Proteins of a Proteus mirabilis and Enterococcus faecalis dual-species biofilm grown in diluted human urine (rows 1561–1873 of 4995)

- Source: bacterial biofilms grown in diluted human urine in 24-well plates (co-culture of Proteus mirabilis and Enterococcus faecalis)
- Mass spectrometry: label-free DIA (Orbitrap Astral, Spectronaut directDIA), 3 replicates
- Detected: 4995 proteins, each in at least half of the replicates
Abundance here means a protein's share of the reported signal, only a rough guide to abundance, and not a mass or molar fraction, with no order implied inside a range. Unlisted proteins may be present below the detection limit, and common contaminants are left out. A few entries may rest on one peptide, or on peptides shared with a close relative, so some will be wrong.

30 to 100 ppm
- anmK Anhydro-N-acetylmuramic acid kinase from Proteus mirabilis
- aroE Shikimate dehydrogenase (NADP(+)) from Proteus mirabilis
- betA Oxygen-dependent choline dehydrogenase from Proteus mirabilis
- cysI Sulfite reductase [NADPH] hemoprotein beta-component from Proteus mirabilis
- epd D-erythrose-4-phosphate dehydrogenase from Proteus mirabilis
- era GTPase Era from Enterococcus faecalis
- fhs Formate--tetrahydrofolate ligase from Proteus mirabilis
- htpX Protease HtpX from Proteus mirabilis
- ispH 4-hydroxy-3-methylbut-2-enyl diphosphate reductase from Proteus mirabilis
- ldh2 L-lactate dehydrogenase 2 from Enterococcus faecalis
- lpxC UDP-3-O-acyl-N-acetylglucosamine deacetylase from Proteus mirabilis
- menD 2-succinyl-5-enolpyruvyl-6-hydroxy-3-cyclohexene-1-carboxylate synthase from Proteus mirabilis
- metJ Met repressor from Proteus mirabilis
- mgsA Methylglyoxal synthase from Enterococcus faecalis
- miaB tRNA-2-methylthio-N(6)-dimethylallyladenosine synthase from Proteus mirabilis
- mnmG tRNA uridine 5-carboxymethylaminomethyl modification enzyme MnmG from Proteus mirabilis
- mraZ Transcriptional regulator MraZ from Proteus mirabilis
- mrnC Mini-ribonuclease 3 from Enterococcus faecalis
- mtlF Mannitol-specific phosphotransferase enzyme IIA component from Enterococcus faecalis
- murA UDP-N-acetylglucosamine 1-carboxyvinyltransferase from Proteus mirabilis
- murA1 UDP-N-acetylglucosamine 1-carboxyvinyltransferase 1 from Enterococcus faecalis
- nqrE Na(+)-translocating NADH-quinone reductase subunit E from Proteus mirabilis
- nuoN NADH-quinone oxidoreductase subunit N from Proteus mirabilis
- panD Aspartate 1-decarboxylase from Proteus mirabilis
- pdxH Pyridoxine/pyridoxamine 5'-phosphate oxidase from Proteus mirabilis
- PMI3225 UPF0114 protein PMI3225 from Proteus mirabilis
- prfA Peptide chain release factor 1 from Enterococcus faecalis
- prfC Peptide chain release factor 3 from Enterococcus faecalis
- recR Recombination protein RecR from Proteus mirabilis
- rhlB ATP-dependent RNA helicase RhlB from Proteus mirabilis
- rimP Ribosome maturation factor RimP from Enterococcus faecalis
- rnc Ribonuclease 3 from Proteus mirabilis
- rplV Large ribosomal subunit protein uL22 from Proteus mirabilis
- rpmD Large ribosomal subunit protein uL30 from Proteus mirabilis
- rpsN Small ribosomal subunit protein uS14 from Proteus mirabilis
- rraB Regulator of ribonuclease activity B from Proteus mirabilis
- rsmA Ribosomal RNA small subunit methyltransferase A from Proteus mirabilis
- rsmG Ribosomal RNA small subunit methyltransferase G from Enterococcus faecalis
- selA L-seryl-tRNA(Sec) selenium transferase from Proteus mirabilis
- seqA Negative modulator of initiation of replication from Proteus mirabilis
- sstT Serine/threonine transporter SstT from Proteus mirabilis
- tmk Thymidylate kinase from Enterococcus faecalis
- trmD tRNA (guanine-N(1)-)-methyltransferase from Enterococcus faecalis
- ubiD 3-octaprenyl-4-hydroxybenzoate carboxy-lyase from Proteus mirabilis
- ubiG Ubiquinone biosynthesis O-methyltransferase from Proteus mirabilis
- uvrB UvrABC system protein B from Proteus mirabilis
- WP_000055746.1 acetyl-CoA carboxylase carboxyl transferase subunit alpha
- WP_000090097.1 colicin uptake protein TolR
- WP_000091466.1 transcriptional regulator
- WP_000106821.1 hexitol phosphatase HxpB
- WP_000120946.1
- WP_000202155.1 STY4534 family ICE replication protein
- WP_000208520.1 branched-chain-amino-acid transaminase
- WP_000214176.1 DUF2569 domain-containing protein
- WP_000225230.1 bifunctional chorismate mutase/prephenate dehydrogenase
- WP_000256002.1 peptidylprolyl isomerase B
- WP_000267670.1 fructosamine kinase family protein
- WP_000349860.1 siroheme synthase CysG
- WP_000397144.1 leucyl aminopeptidase
- WP_000622357.1 citrate (pro-3S)-lyase subunit beta
- WP_000719965.1 YfeK family protein
- WP_000729117.1 chaperonin GroEL
- WP_000779409.1 lipoprotein NlpA
- WP_000805862.1 DNA-binding transcriptional repressor LacI
- WP_000907387.1 envelope stress response membrane protein PspC
- WP_000984517.1 protease HtpX
- WP_001047339.1
- WP_001096200.1 50S ribosomal protein L5
- WP_001238917.1 50S ribosomal protein L15
- WP_001293000.1 cytosol nonspecific dipeptidase
- WP_001295424.1 uridine kinase
- WP_001298414.1 acetylglutamate kinase
- WP_002354718.1 ATP-dependent Clp protease ATP-binding subunit
- WP_002354947.1 chromosome segregation protein SMC
- WP_002355139.1 TrkA family potassium uptake protein
- WP_002355147.1 bifunctional metallophosphatase/5'-nucleotidase
- WP_002355149.1 NAD(P)/FAD-dependent oxidoreductase
- WP_002355215.1 heavy metal-associated domain-containing protein
- WP_002355522.1 HD domain-containing protein
- WP_002355539.1 GNAT family N-acetyltransferase
- WP_002355784.1 DUF3899 domain-containing protein
- WP_002355822.1 sn-glycerol-3-phosphate ABC transporter ATP-binding protein UgpC
- WP_002355907.1 metal-dependent transcriptional regulator
- WP_002355908.1 DUF4828 domain-containing protein
- WP_002355920.1 PTS sugar transporter subunit IIC
- WP_002355983.1 PTS glucitol/sorbitol transporter subunit IIC
- WP_002356031.1 PTS mannose/fructose/sorbose transporter subunit IIC
- WP_002356134.1 YfcC family protein
- WP_002356549.1 ribonuclease R
- WP_002356577.1 ABC transporter ATP-binding protein
- WP_002356656.1 SPFH domain-containing protein
- WP_002356660.1 tRNA (adenosine(37)-N6)-threonylcarbamoyltransferase complex dimerization subunit type 1 TsaB
- WP_002356902.1 glycosyltransferase
- WP_002356922.1 GDP-mannose 4,6-dehydratase
- WP_002356926.1
- WP_002357303.1 phosphate ABC transporter ATP-binding protein PstB
- WP_002357405.1 formate--tetrahydrofolate ligase
- WP_002357527.1 DNA topoisomerase IV subunit A
- WP_002357530.1 pyruvate formate-lyase-activating protein
- WP_002357541.1 sucrose-specific PTS transporter subunit IIBC
- WP_002357630.1 DUF871 domain-containing protein
- WP_002357651.1 PTS fructose transporter subunit IIB
- WP_002357660.1 metal-sulfur cluster assembly factor
- WP_002357666.1 diaminopimelate decarboxylase
- WP_002357741.1 zinc ribbon domain-containing protein YjdM
- WP_002357906.1 NADPH-dependent oxidoreductase
- WP_002357907.1 NADPH-dependent FMN reductase
- WP_002357943.1 MBL fold metallo-hydrolase
- WP_002357984.1 GntR family transcriptional regulator, LSA1692 subfamily
- WP_002357985.1 endonuclease III
- WP_002357999.1
- WP_002358131.1 DUF805 domain-containing protein
- WP_002358345.1 6-phospho-beta-glucosidase GenA
- WP_002359020.1 RodZ domain-containing protein
- WP_002359156.1 tRNA uracil 4-sulfurtransferase ThiI
- WP_002359452.1 Gfo/Idh/MocA family oxidoreductase
- WP_002359680.1 phosphatidate cytidylyltransferase
- WP_002359868.1 sugar ABC transporter substrate-binding protein
- WP_002360554.1 oxygen-insensitive NADPH nitroreductase
- WP_002361550.1 branched-chain amino acid transport system II carrier protein
- WP_002361987.1 alcohol dehydrogenase AdhP
- WP_002363542.1 DHH family phosphoesterase
- WP_002363547.1 acetyl-CoA carboxylase biotin carboxyl carrier protein subunit
- WP_002363563.1 DUF1129 domain-containing protein
- WP_002363716.1 NUDIX hydrolase
- WP_002363831.1 ABC transporter ATP-binding protein
- WP_002364837.1 polysaccharide biosynthesis protein
- WP_002365340.1 formate/nitrite transporter family protein
- WP_002378561.1 tRNA (adenosine(37)-N6)-threonylcarbamoyltransferase complex transferase subunit TsaD
- WP_002381294.1 KUP/HAK/KT family potassium transporter
- WP_002381711.1 ABC transporter ATP-binding protein
- WP_002381760.1 GNAT family N-acetyltransferase
- WP_002381953.1 response regulator transcription factor
- WP_002382065.1 VOC family protein
- WP_002382128.1 mechanosensitive ion channel family protein
- WP_002382245.1 LysR family transcriptional regulator
- WP_002383111.1 ribonucleoside hydrolase RihC
- WP_002383336.1 preprotein translocase subunit YajC
- WP_002384914.1 AI-2E family transporter
- WP_002386268.1 GNAT family N-acetyltransferase
- WP_002389307.1 Gfo/Idh/MocA family oxidoreductase
- WP_002391458.1 ABC transporter permease
- WP_002413273.1
- WP_002413403.1 ABC transporter ATP-binding protein
- WP_002413499.1 ureidoglycolate dehydrogenase
- WP_002413576.1
- WP_002413698.1 acylphosphatase
- WP_002413706.1
- WP_002413750.1
- WP_002413764.1
- WP_002413791.1
- WP_002413842.1
- WP_002413851.1
- WP_002413886.1
- WP_002413965.1
- WP_002414039.1
- WP_002414064.1
- WP_004239723.1 thioesterase domain-containing protein
- WP_004242564.1 copper homeostasis membrane protein CopD
- WP_004242698.1 molecular chaperone
- WP_004242909.1 GNAT family N-acetyltransferase
- WP_004243270.1 MipA/OmpV family protein
- WP_004243305.1 DUF4878 domain-containing protein
- WP_004243436.1 spermidine N1-acetyltransferase
- WP_004243574.1 YlaC family protein
- WP_004243585.1 Kdo(2)-lipid IV(A) acyltransferase
- WP_004243597.1 response regulator transcription factor
- WP_004243726.1 NUDIX hydrolase YfcD
- WP_004243807.1 Dyp-type peroxidase
- WP_004243896.1 sigma-E factor regulatory protein RseB
- WP_004244048.1 cell division protein ZapA
- WP_004244203.1 5-dehydro-4-deoxy-D-glucuronate isomerase
- WP_004244214.1 transcriptional repressor AgaR
- WP_004244300.1 DUF1116 domain-containing protein
- WP_004244444.1 molybdate ABC transporter ATP-binding protein ModF
- WP_004244477.1 Bax inhibitor-1/YccA family protein
- WP_004244482.1 transcriptional regulator CecR
- WP_004244504.1 GTP cyclohydrolase I FolE
- WP_004244520.1 YbaK/prolyl-tRNA synthetase associated domain-containing protein
- WP_004244532.1 glutathione S-transferase
- WP_004244549.1 arginine ABC transporter permease ArtQ
- WP_004244559.1 ATP-dependent Clp protease ATP-binding subunit ClpA
- WP_004244690.1 CoA-binding protein
- WP_004244761.1 23S rRNA pseudouridine(1911/1915/1917) synthase RluD
- WP_004244763.1 ribosome-associated translation inhibitor RaiA
- WP_004244778.1 carbon storage regulator CsrA
- WP_004244838.1 membrane-bound lytic murein transglycosylase MltC
- WP_004244894.1 helix-turn-helix transcriptional regulator
- WP_004244916.1 AbgT family transporter
- WP_004244944.1 YetF domain-containing protein
- WP_004244947.1 homoprotocatechuate degradation operon regulator HpaR
- WP_004245012.1 ferric ABC transporter ATP-binding protein
- WP_004245014.1 D-serine transporter DsdX
- WP_004245032.1 LemA family protein
- WP_004245045.1 PAS domain-containing protein
- WP_004245126.1 ribokinase
- WP_004245176.1 hydrogenase expression/formation protein HypE
- WP_004245185.1 hydrogenase 2 small subunit
- WP_004245326.1 ribonuclease G
- WP_004245405.1 anaerobic glycerol-3-phosphate dehydrogenase subunit A
- WP_004245460.1 acyl-ACP--UDP-N-acetylglucosamine O-acyltransferase
- WP_004245521.1 thymidylate synthase
- WP_004245545.1 type 3 dihydrofolate reductase
- WP_004245558.1 ADP-ribose diphosphatase
- WP_004245571.1 CYTH domain-containing protein
- WP_004245785.1 hypothetical protein
- WP_004245944.1 hypothetical protein
- WP_004246042.1 glutamate/aspartate ABC transporter permease GltK
- WP_004246054.1 D-alanyl-D-alanine carboxypeptidase DacA
- WP_004246119.1 ubiquinone biosynthesis regulatory protein kinase UbiB
- WP_004246130.1 hypothetical protein
- WP_004246229.1 RidA family protein
- WP_004246264.1 gamma-glutamylcyclotransferase
- WP_004246290.1 ribosome rescue GTPase HflX
- WP_004246349.1 UDP-N-acetylglucosamine 2-epimerase (non-hydrolyzing)
- WP_004246449.1 tRNA (uridine(34)/cytosine(34)/5-carboxymethylaminomethyluridine(34)-2'-O)-methyltransferase TrmL
- WP_004246490.1 dUTP diphosphatase
- WP_004246620.1 cation acetate symporter
- WP_004246669.1 common pilus major fimbrillin subunit EcpA
- WP_004246681.1 sodium-dependent transporter
- WP_004246753.1 DeoR/GlpR family transcriptional regulator
- WP_004246787.1 phosphate ABC transporter ATP-binding protein PstB
- WP_004246793.1 transcription elongation factor GreB
- WP_004246921.1 YjaG family protein
- WP_004246943.1 preprotein translocase subunit SecY
- WP_004247079.1 23S rRNA accumulation protein YceD
- WP_004247085.1 3-oxoacyl-ACP reductase FabG
- WP_004247091.1 dTMP kinase
- WP_004247209.1 protein translocase subunit SecF
- WP_004247258.1 Tm-1-like ATP-binding domain-containing protein
- WP_004247295.1 DASS family sodium-coupled anion symporter
- WP_004247328.1 MR/P fimbria usher protein MrpC
- WP_004247634.1 chromosome partition protein MukE
- WP_004247976.1 hypothetical protein
- WP_004247993.1 YcgL domain-containing protein
- WP_004248199.1 ATP-binding protein
- WP_004248255.1 class II fructose-bisphosphatase
- WP_004248410.1 phospholipid-binding lipoprotein MlaA
- WP_004248711.1 DNA polymerase III subunit alpha
- WP_004248889.1 glycerophosphoryl diester phosphodiesterase
- WP_004248913.1 ribosome biogenesis factor YjgA
- WP_004248914.1 metalloprotease PmbA
- WP_004249056.1 DUF488 family protein
- WP_004249074.1 ABC transporter substrate-binding protein
- WP_004249111.1 Hcp family type VI secretion system effector
- WP_004249165.1 excinuclease ABC subunit UvrA
- WP_004249546.1 ribokinase
- WP_004249599.1 sugar phosphate isomerase/epimerase family protein
- WP_004249643.1 miniconductance mechanosensitive channel MscM
- WP_004249659.1 iron donor protein CyaY
- WP_004249667.1 glucose-1-phosphate thymidylyltransferase RfbA
- WP_004249710.1 DNA-binding transcriptional regulator CytR
- WP_004249859.1 phosphoglycolate phosphatase
- WP_004249931.1 glycosyltransferase
- WP_004250187.1 NupC/NupG family nucleoside CNT transporter
- WP_004250835.1 M15 family metallopeptidase
- WP_004252226.1 S-formylglutathione hydrolase
- WP_004252255.1 multidrug efflux MFS transporter periplasmic adaptor subunit EmrA
- WP_004252479.1 hydroxyacylglutathione hydrolase
- WP_004252510.1 iron ABC transporter permease
- WP_004252518.1 EfeM/EfeO family lipoprotein
- WP_012367483.1 acyl-CoA thioesterase II
- WP_012367565.1
- WP_012367572.1 nicotinamide-nucleotide amidase
- WP_012367592.1 S-(hydroxymethyl)glutathione dehydrogenase/class III alcohol dehydrogenase
- WP_012367614.1 hypothetical protein
- WP_012367680.1 ATP-dependent RNA helicase RhlE
- WP_012367684.1
- WP_012367691.1
- WP_012367699.1
- WP_012367703.1
- WP_012367705.1
- WP_012367706.1 replication-associated recombination protein A
- WP_012367716.1
- WP_012367721.1
- WP_012367809.1
- WP_012367935.1
- WP_012367976.1 zinc transporter ZntB
- WP_012368012.1 NAD-dependent epimerase
- WP_012368128.1 tRNA (cytosine(32)/uridine(32)-2'-O)-methyltransferase TrmJ
- WP_012368163.1
- WP_012368253.1 SAM-dependent methyltransferase TehB
- WP_012368268.1 5-(carboxyamino)imidazole ribonucleotide mutase
- WP_012368272.1
- WP_012368299.1
- WP_012368312.1
- WP_012368391.1 DEAD/DEAH box helicase
- WP_012368457.1
- WP_012368504.1 HAD family hydrolase
- WP_012368519.1 DNA polymerase I
- WP_012368551.1 Fe(2+) transporter permease subunit FeoB
- WP_012368571.1
- WP_012368637.1 type II toxin-antitoxin system HipA family toxin
- WP_012368650.1
- WP_012368657.1 glycosyltransferase family 9 protein
- WP_012368663.1
- WP_012368666.1
- WP_012368669.1
- WP_012368671.1
- WP_012368793.1 fatty acid oxidation complex subunit alpha FadB
- WP_012368798.1
- WP_012368816.1
- WP_012368837.1 SIR2 family protein
- WP_012368840.1
- WP_012368893.1 type II toxin-antitoxin system RelE/ParE family toxin
- WP_012368896.1 hypothetical protein
- WP_014524995.1
- WP_014525049.1
- WP_026090516.1 DEAD/DEAH family ATP-dependent RNA helicase
- WP_041707091.1
- xseA Exodeoxyribonuclease 7 large subunit from Proteus mirabilis
- yabA Replication initiation control protein YabA from Enterococcus faecalis
- zapB Cell division protein ZapB from Proteus mirabilis